# Hordeum vulgare AA_TRNA_LIGASE_II domain-containing protein (A0A287K4G5)

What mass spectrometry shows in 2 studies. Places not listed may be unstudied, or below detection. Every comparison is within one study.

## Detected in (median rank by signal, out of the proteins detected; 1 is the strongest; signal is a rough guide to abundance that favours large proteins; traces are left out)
• root tip	rank 750 of 3900 (1 study)
• root	rank 730 of 1900 (1 study)
• shoot	rank 780 of 1800 (1 study)

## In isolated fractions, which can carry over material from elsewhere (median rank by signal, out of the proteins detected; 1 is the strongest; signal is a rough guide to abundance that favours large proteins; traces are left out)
• root tip, chromosome-depleted fraction	rank 340 of 4200 (1 study)
• root tip, chromosomes	rank 480 of 3400 (1 study)